**Heterogeneous nuclear ribonucleoprotein A3 (HNRPA3), Homo sapiens**

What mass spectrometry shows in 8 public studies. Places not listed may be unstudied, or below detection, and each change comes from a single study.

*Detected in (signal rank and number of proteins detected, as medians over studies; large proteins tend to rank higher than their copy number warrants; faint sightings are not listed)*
* coronary artery smooth muscle cells — #120 of 4000 (1 study)
* EBC-1 cells — #320 of 7100 (1 study)
* podocytes — #230 of 2900 (1 study)
* Caki-1 cells — #300 of 1200 (1 study)
* H9 embryonic stem cells — #1100 of 4600 (1 study)
* gingival fibroblasts (Homo sapiens with Human alphaherpesvirus 1) — #3300 of 5200 (1 study)

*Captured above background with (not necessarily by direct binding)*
* anti-FLAG (FLAG-TCF7L1) pull-down vs IgG control — chromatin immunoprecipitates from doxycycline-induced human H9-TCF7L1 embryonic stem cells — quantified only in FLAG-TCF7L1 (n=3)
* APEX2-HspB2 with equimolar HspB3 vs APEX2-NLS control — streptavidin pull-downs of biotinylated proteins from human HEK293T cells — 2.6-fold (n=2)